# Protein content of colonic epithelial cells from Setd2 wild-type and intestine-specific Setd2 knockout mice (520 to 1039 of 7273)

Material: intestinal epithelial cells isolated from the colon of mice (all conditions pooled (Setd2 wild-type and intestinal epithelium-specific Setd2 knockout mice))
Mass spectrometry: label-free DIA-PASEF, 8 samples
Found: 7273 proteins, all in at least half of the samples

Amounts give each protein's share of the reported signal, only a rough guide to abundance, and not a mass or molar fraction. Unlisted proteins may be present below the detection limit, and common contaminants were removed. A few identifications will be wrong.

rank	gene	amount (%)	found_in
520	Arpc4	0.033	8/8
521	Ppp1ca	0.033	8/8
522	Cap1	0.033	8/8
523	Cyb5r3	0.033	8/8
524	Otc	0.033	8/8
525	Slc25a20	0.033	8/8
526	Manf	0.033	8/8
527	Cisd1	0.032	8/8
528	Anp32b	0.032	8/8
529	Hmgcl	0.032	8/8
530	Erp44	0.032	8/8
531	Psmb1	0.032	8/8
532	Ahcy	0.032	8/8
533	Tmed2	0.032	8/8
534	Pdlim1	0.032	8/8
535	C1galt1	0.032	8/8
536	Chdh	0.032	8/8
537	Kpnb1	0.031	8/8
538	Aldh3a2	0.031	8/8
539	Tmed7	0.031	8/8
540	Tra2b	0.031	8/8
541	Ndufs7	0.031	8/8
542	Rpl28	0.031	8/8
543	Ndufa10	0.031	8/8
544	Ptges3	0.031	8/8
545	Cct3	0.031	8/8
546	Erh	0.031	8/8
547	Uba1	0.031	8/8
548	Rab1b	0.031	8/8
549	Rps27	0.031	8/8
550	Elavl1	0.03	8/8
551	Cry2	0.03	8/8
552	Mtatp8	0.03	8/8
553	Coro2a	0.03	8/8
554	Cct2	0.03	8/8
555	Dhx9	0.03	8/8
556	Nipsnap1	0.03	8/8
557	Lman2	0.03	8/8
558	Snd1	0.03	8/8
559	Pgam1	0.03	8/8
560	Abcb6	0.03	8/8
561	Anp32a	0.03	8/8
562	Stt3a	0.03	8/8
563	Galnt7	0.029	8/8
564	Macroh2a1	0.029	8/8
565	Rtn3	0.029	8/8
566	Ifi30	0.029	8/8
567	Lbr	0.029	8/8
568	Slc16a1	0.029	8/8
569	Crip1	0.029	8/8
570	Lamp1	0.029	8/8
571	Esd	0.029	8/8
572	Ptma	0.029	8/8
573	Tpd52	0.029	8/8
574	Kdm1a	0.029	8/8
575	Gstk1	0.029	8/8
576	Ints4	0.029	8/8
577	Ehhadh	0.029	8/8
578	Wdr1	0.029	8/8
579	Cnnm4	0.029	8/8
580	Rps17	0.029	8/8
581	Apool	0.029	8/8
582	Slc12a2	0.029	8/8
583	Immt	0.029	8/8
584	Hsd17b12	0.029	8/8
585	Coro1c	0.028	8/8
586	Hk2	0.028	8/8
587	Mtdh	0.028	8/8
588	Rbm3	0.028	8/8
589	Sdhc	0.028	8/8
590	Fdxr	0.028	8/8
591	Tpt1	0.028	8/8
592	Gsn	0.028	8/8
593	Alyref	0.028	8/8
594	Mecr	0.028	8/8
595	Ppa1	0.028	8/8
596	S100a11	0.028	8/8
597	Abat	0.027	8/8
598	Slc25a11	0.027	8/8
599	Hnrnpul2	0.027	8/8
600	Copb2	0.027	8/8
601	Por	0.027	8/8
602	Gnai3	0.027	8/8
603	Akr1a1	0.027	8/8
604	Hsd17b4	0.027	8/8
605	Lrpprc	0.027	8/8
606	Gnb1	0.027	8/8
607	Cisd3	0.027	8/8
608	Ppa2	0.027	8/8
609	Cyp3a13	0.027	8/8
610	B3gnt3	0.027	8/8
611	Scin	0.027	8/8
612	Sypl1	0.026	8/8
613	Hk1	0.026	8/8
614	Klk1	0.026	8/8
615	Ostc	0.026	8/8
616	Dad1	0.026	8/8
617	Ndufb9	0.026	8/8
618	Pabpc1	0.026	8/8
619	Lman1	0.026	8/8
620	Gpx2	0.026	8/8
621	Ctsd	0.026	8/8
622	Pdia5	0.026	8/8
623	Psma7	0.026	8/8
624	Naca	0.026	8/8
625	Capza2	0.026	8/8
626	Myl1	0.026	8/8
627	Tollip	0.026	8/8
628	Nars1	0.026	8/8
629	Sec61a1	0.026	8/8
630	Arpc3	0.026	8/8
631	Cux1	0.026	8/8
632	Cct7	0.026	8/8
633	Tstd1	0.026	8/8
634	Ctss	0.026	8/8
635	Cldn7	0.026	8/8
636	Grpel1	0.026	8/8
637	Copb1	0.025	8/8
638	S100a9	0.025	8/8
639	Rbbp7	0.025	8/8
640	Cpsf7	0.025	8/8
641	Erap1	0.025	8/8
642	F11r	0.025	8/8
643	Copa	0.025	8/8
644	Wars1	0.025	8/8
645	Sult1a1	0.025	8/8
646	Snrpd3	0.025	8/8
647	Ppp2r1a	0.025	8/8
648	Nucb1	0.025	8/8
649	Eif2s1	0.025	8/8
650	Iqgap1	0.025	8/8
651	Gclm	0.025	8/8
652	Sf3b3	0.025	8/8
653	Lmnb2	0.025	8/8
654	Syncrip	0.025	8/8
655	Ndrg1	0.025	8/8
656	Hnrnpa0	0.024	8/8
657	Lta4h	0.024	8/8
658	Cd38	0.024	8/8
659	Sfxn1	0.024	8/8
660	Anxa1	0.024	8/8
661	Cnpy2	0.024	8/8
662	Spcs2	0.024	8/8
663	Ndufa5	0.024	8/8
664	Hint2	0.024	8/8
665	Anxa11	0.024	8/8
666	Pycard	0.024	8/8
667	Gsdmc2	0.024	8/8
668	Ndufb5	0.024	8/8
669	Mrpl50	0.024	8/8
670	Snrpb/Snrpn	0.024	8/8
671	Gsr	0.024	8/8
672	Gsta3	0.024	8/8
673	Raly	0.024	8/8
674	Fabp2	0.024	8/8
675	Hibadh	0.024	8/8
676	Rpl37a	0.024	8/8
677	Ndufs4	0.024	8/8
678	Cct4	0.024	8/8
679	Eif6	0.023	8/8
680	Ndufa2	0.023	8/8
681	Apoo	0.023	8/8
682	Mcu	0.023	8/8
683	Pccb	0.023	8/8
684	Slc35c1	0.023	8/8
685	Spint2	0.023	8/8
686	Tcp1	0.023	8/8
687	Ralb	0.023	8/8
688	Itga6	0.023	8/8
689	Maob	0.023	8/8
690	Rbm39	0.023	8/8
691	Tcof1	0.023	8/8
692	Gdpd1	0.023	8/8
693	Gpx1	0.023	8/8
694	Lnpep	0.023	8/8
695	Dync1h1	0.023	8/8
696	Clta	0.023	8/8
697	Stip1	0.022	8/8
698	Preb	0.022	8/8
699	Dnajb11	0.022	8/8
700	Calu	0.022	8/8
701	Ndufs5	0.022	8/8
702	Eif3c	0.022	8/8
703	Coro1b	0.022	8/8
704	Arf5	0.022	8/8
705	Ndufa6	0.022	8/8
706	Vat1	0.022	8/8
707	Snrpf	0.022	8/8
708	Ndufb6	0.022	8/8
709	Hsd17b11	0.022	8/8
710	Rps29	0.022	8/8
711	Slc25a10	0.022	8/8
712	Mapk1	0.022	8/8
713	Glrx5	0.022	8/8
714	Fkbp1a	0.022	8/8
715	Pcca	0.022	8/8
716	Mybbp1a	0.022	8/8
717	Mtco1	0.022	8/8
718	Tubb4a	0.022	8/8
719	Arhgap1	0.021	8/8
720	Rbbp5	0.021	8/8
721	Lmo7	0.021	8/8
722	Cttn	0.021	8/8
723	Ppif	0.021	8/8
724	Micos13	0.021	8/8
725	Cct5	0.021	8/8
726	Fam3b	0.021	8/8
727	Map2k1	0.021	8/8
728	Cps1	0.021	8/8
729	Srsf6	0.021	8/8
730	Ap2b1	0.021	8/8
731	Vim	0.021	8/8
732	Ndufb7	0.021	8/8
733	Iars2	0.021	8/8
734	Ndufb3	0.021	8/8
735	Arpc2	0.021	8/8
736	Psme1	0.021	8/8
737	Vamp3	0.021	8/8
738	Ppp2ca	0.021	8/8
739	Mrps23	0.021	8/8
740	Arcn1	0.021	8/8
741	Vasp	0.021	8/8
742	Dnaja2	0.021	8/8
743	Fis1	0.021	8/8
744	Pmm2	0.021	8/8
745	Arpc5	0.021	8/8
746	Atic	0.021	8/8
747	Psme2	0.021	8/8
748	Rars1	0.021	8/8
749	Chmp4b	0.021	8/8
750	Akr1c19	0.021	8/8
751	Nop56	0.021	8/8
752	Dhx15	0.021	8/8
753	Samm50	0.02	8/8
754	Gpi	0.02	8/8
755	Ywhab	0.02	8/8
756	Sptlc1	0.02	8/8
757	Reg3g	0.02	8/8
758	Lgals2	0.02	8/8
759	Ap1m2	0.02	8/8
760	Cat	0.02	8/8
761	Jchain	0.02	8/8
762	Itgb1	0.02	8/8
763	Hnrnph2	0.02	8/8
764	Hsd3b3	0.02	8/8
765	Rps27l	0.02	8/8
766	Gpd1l	0.02	8/8
767	Src	0.02	8/8
768	Papss2	0.02	8/8
769	Dsp	0.02	8/8
770	Gss	0.02	8/8
771	Psma6	0.02	8/8
772	Mtx1	0.02	8/8
773	Tf	0.02	8/8
774	Ndufc2	0.02	8/8
775	Chp1	0.02	8/8
776	Tomm22	0.02	8/8
777	Stt3b	0.02	8/8
778	Ube2n	0.02	8/8
779	Shmt2	0.02	8/8
780	Tmem205	0.02	8/8
781	Ywhag	0.02	8/8
782	Gne	0.02	8/8
783	Stx7	0.02	8/8
784	Lasp1	0.02	8/8
785	Trim28	0.02	8/8
786	Copg1	0.02	8/8
787	Slc6a14	0.019	8/8
788	Sfn	0.019	8/8
789	Afg3l2	0.019	8/8
790	Iars1	0.019	8/8
791	Ugt1a1	0.019	8/8
792	Saa1	0.019	8/8
793	Mgat4c	0.019	8/8
794	Ilvbl	0.019	8/8
795	Atp6v1a	0.019	8/8
796	U2af1	0.019	8/8
797	Mtch2	0.019	8/8
798	Chchd2	0.019	8/8
799	Akr1b1	0.019	8/8
800	Hspa4	0.019	8/8
801	Dgka	0.019	8/8
802	Rnh1	0.019	8/8
803	Sec22b	0.019	8/8
804	Cope	0.019	8/8
805	Mptx1	0.019	8/8
806	Capza1	0.019	8/8
807	Dnpep	0.019	8/8
808	Ivd	0.019	8/8
809	Ugt1a6	0.019	8/8
810	Rps24	0.019	8/8
811	Dlg1	0.019	8/8
812	Acin1	0.019	8/8
813	Ctsz	0.019	8/8
814	Snrnp70	0.019	8/8
815	Acot13	0.019	8/8
816	Timm50	0.019	8/8
817	Vcl	0.019	8/8
818	Ube2v2	0.019	8/8
819	Apoa1	0.019	8/8
820	Gng5	0.019	8/8
821	Clic1	0.019	8/8
822	Srrt	0.019	8/8
823	Rcc1	0.018	8/8
824	Sap18	0.018	8/8
825	Cltb	0.018	8/8
826	Lgals9	0.018	8/8
827	Isg15	0.018	8/8
828	Cyp51a1	0.018	8/8
829	Sumo3	0.018	8/8
830	Znf207	0.018	8/8
831	Srsf2	0.018	8/8
832	U2af2	0.018	8/8
833	Psma4	0.018	8/8
834	Mrps34	0.018	8/8
835	Usp9x	0.018	8/8
836	Stard10	0.018	8/8
837	Bub3	0.018	8/8
838	Tfg	0.018	8/8
839	Fubp1	0.018	8/8
840	Ndufa9	0.018	8/8
841	Oas1a	0.018	8/8
842	Ndufv3	0.018	8/8
843	Fmo5	0.018	8/8
844	Lap3	0.018	8/8
845	Akr1e2	0.018	8/8
846	Slc25a4	0.018	8/8
847	Ddx21	0.018	8/8
848	Ints7	0.018	8/8
849	Cyp2s1	0.018	8/8
850	Itgb4	0.018	8/8
851	Rab18	0.018	8/8
852	Tomm40	0.018	8/8
853	Slc25a1	0.018	8/8
854	Grn	0.018	8/8
855	Ndufa11	0.018	8/8
856	Dek	0.018	8/8
857	Pgp	0.018	8/8
858	Thoc2	0.018	8/8
859	Acad9	0.018	8/8
860	Adam10	0.018	8/8
861	Rabac1	0.018	8/8
862	Snrpa1	0.017	8/8
863	Cenpv	0.017	8/8
864	Uggt1	0.017	8/8
865	Rab10	0.017	8/8
866	Erp29	0.017	8/8
867	Sec23b	0.017	8/8
868	Myo6	0.017	8/8
869	Afdn	0.017	8/8
870	Nomo1	0.017	8/8
871	Dsg2	0.017	8/8
872	Acsl5	0.017	8/8
873	Alg5	0.017	8/8
874	Uap1	0.017	8/8
875	Ptgr3	0.017	8/8
876	Rer1	0.017	8/8
877	Ech1	0.017	8/8
878	Psma5	0.017	8/8
879	Isg20l2	0.017	8/8
880	Sf3b2	0.017	8/8
881	Aldob	0.017	8/8
882	Pck2	0.017	8/8
883	Dhcr7	0.017	8/8
884	Plgrkt	0.017	8/8
885	Endod1	0.017	8/8
886	Rnps1	0.017	8/8
887	Shmt1	0.017	8/8
888	Spcs3	0.017	8/8
889	Pfkl	0.017	8/8
890	Sult1d1	0.017	8/8
891	Mgst2	0.017	5/8
892	Rbm14	0.017	8/8
893	Lad1	0.017	8/8
894	Ppp1cb	0.017	8/8
895	Hdlbp	0.017	8/8
896	Stx12	0.017	8/8
897	Aldh5a1	0.017	8/8
898	Etf1	0.017	8/8
899	Copz1	0.017	8/8
900	Magt1	0.017	8/8
901	Lgals3bp	0.017	8/8
902	S100a14	0.017	8/8
903	Q91V76	0.016	8/8
904	Hsd17b2	0.016	8/8
905	Tmod3	0.016	8/8
906	Mta2	0.016	8/8
907	G3bp1	0.016	8/8
908	Vars1	0.016	8/8
909	Eif4e	0.016	8/8
910	Heph	0.016	8/8
911	Ybx3	0.016	8/8
912	Nop58	0.016	8/8
913	Hexb	0.016	8/8
914	Ranbp2	0.016	8/8
915	Clybl	0.016	8/8
916	Sgpl1	0.016	8/8
917	Smpdl3a	0.016	8/8
918	Ufm1	0.016	8/8
919	Tmx2	0.016	8/8
920	Mogs	0.016	8/8
921	Dazap1	0.016	8/8
922	Rbbp4	0.016	8/8
923	Slc25a13	0.016	8/8
924	Emc1	0.016	8/8
925	Pcna	0.016	8/8
926	Cisd2	0.016	8/8
927	Dnaja3	0.016	8/8
928	Slc3a2	0.016	8/8
929	Sacm1l	0.016	8/8
930	Rpl38	0.016	8/8
931	Gpd1	0.016	8/8
932	Psma2	0.016	8/8
933	Qdpr	0.016	8/8
934	Bcl7b	0.016	8/8
935	Scfd1	0.016	8/8
936	Luc7l2	0.016	8/8
937	H2-Q2	0.016	8/8
938	Txnrd1	0.016	8/8
939	Rpl39	0.016	8/8
940	B3gnt7	0.016	8/8
941	Igkc	0.016	8/8
942	Slc44a4	0.016	8/8
943	Plac8	0.016	8/8
944	Magoh/Magohb	0.016	8/8
945	Prps2	0.016	8/8
946	Ces1	0.016	8/8
947	Slirp	0.016	8/8
948	Lgals6	0.016	6/8
949	Sf1	0.015	8/8
950	Atp2b1	0.015	8/8
951	Ces1d	0.015	8/8
952	H2-Q7	0.015	8/8
953	Iqgap2	0.015	8/8
954	Nt5c	0.015	8/8
955	Anxa7	0.015	8/8
956	Plscr1	0.015	8/8
957	Dap3	0.015	8/8
958	Twf1	0.015	8/8
959	Rrm1	0.015	8/8
960	Vwa8	0.015	8/8
961	Selenoi	0.015	8/8
962	Khdrbs1	0.015	8/8
963	Mrpl11	0.015	8/8
964	Fkbp8	0.015	8/8
965	Cct6a	0.015	8/8
966	Spg7	0.015	8/8
967	Mpc2	0.015	8/8
968	Clpp	0.015	8/8
969	Strn	0.015	8/8
970	Asah1	0.015	8/8
971	Aldh1l1	0.015	8/8
972	Actr1a	0.015	8/8
973	Prss32	0.015	8/8
974	Hexa	0.015	8/8
975	Pglyrp1	0.015	8/8
976	Myh11	0.015	8/8
977	Acss1	0.015	8/8
978	Txn2	0.015	8/8
979	Tfrc	0.015	8/8
980	Lypla1	0.015	8/8
981	Acly	0.015	8/8
982	Ranbp1	0.015	8/8
983	Fkbp4	0.015	8/8
984	Chp2	0.015	8/8
985	Cand1	0.015	8/8
986	Api5	0.015	8/8
987	Tomm5	0.015	8/8
988	Eftud2	0.015	8/8
989	Glg1	0.015	8/8
990	Arl6ip1	0.015	8/8
991	Irgm1	0.015	8/8
992	Sf3b1	0.015	8/8
993	Gale	0.015	8/8
994	Txndc12	0.015	8/8
995	Sult1b1	0.015	8/8
996	Ints14	0.015	8/8
997	Cd177	0.015	8/8
998	Arl6ip5	0.015	8/8
999	H2ac21	0.015	8/8
1000	Nipsnap3b	0.015	8/8
1001	Dsc2	0.015	8/8
1002	Glod4	0.015	8/8
1003	Mat2a	0.015	8/8
1004	Matr3	0.014	8/8
1005	Serbp1	0.014	8/8
1006	Ppp5c	0.014	8/8
1007	Gorasp2	0.014	8/8
1008	Pgls	0.014	8/8
1009	St13	0.014	8/8
1010	Nqo1	0.014	8/8
1011	Fabp6	0.014	8/8
1012	Muc17	0.014	8/8
1013	Abcc3	0.014	8/8
1014	Tjp2	0.014	8/8
1015	Ciapin1	0.014	8/8
1016	Fech	0.014	8/8
1017	Acot2	0.014	8/8
1018	Emc6	0.014	8/8
1019	Msmo1	0.014	8/8
1020	Fuca1	0.014	8/8
1021	Ddx17	0.014	8/8
1022	Ndufb1	0.014	8/8
1023	Acsl3	0.014	8/8
1024	Ldah	0.014	8/8
1025	Aldh9a1	0.014	8/8
1026	Rtcb	0.014	8/8
1027	Arg2	0.014	8/8
1028	Dnajc13	0.014	8/8
1029	Comt	0.014	8/8
1030	St3gal4	0.014	8/8
1031	Acot4	0.014	8/8
1032	Flna	0.014	8/8
1033	Napa	0.014	8/8
1034	Fasn	0.014	8/8
1035	Snrpd1	0.014	8/8
1036	Got1	0.014	8/8
1037	Sdf2l1	0.014	8/8
1038	Rab5a	0.014	8/8
1039	Ckap4	0.014	8/8